# Chlorocebus sabaeus Autophagy-related protein 3 (ATG3)

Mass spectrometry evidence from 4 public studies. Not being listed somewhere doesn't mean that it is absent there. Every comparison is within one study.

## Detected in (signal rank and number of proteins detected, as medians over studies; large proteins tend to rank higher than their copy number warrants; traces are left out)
* COS-7 cells [no. 2500 of 7900 (1 study)]
* Vero E6 cells (Chlorocebus sabaeus with Severe acute respiratory syndrome coronavirus 2) [no. 1900 of 4400 (3 studies, 1800 to 2200)]
* Vero E6 cells [no. 2400 of 5100 (2 studies, 2400 to 2500)]